## Pseudomonas putida mrcB Penicillin-binding protein 1B

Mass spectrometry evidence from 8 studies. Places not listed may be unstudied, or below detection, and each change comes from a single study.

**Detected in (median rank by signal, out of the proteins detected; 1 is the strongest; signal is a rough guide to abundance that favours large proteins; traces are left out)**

cultured cells  #1200 of 2000 (7 studies, 1000 to 2000)

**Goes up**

L-malate added to D-alanine vs D-alanine alone, in engineered Pseudomonas putida KT2440 strain grown in M9 minimal medium: 2.1x (n=3)
48 h vs 8 h in deepwell plates, in Pseudomonas putida KT2440 engineered strain 2595: 1.9x (n=3)

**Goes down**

CRISPRi of PP_0813, PP_0814, PP_1769 vs control strain, in Pseudomonas putida KT2440 isoprenol-producing CRISPRi strains: 4.1x (n=3)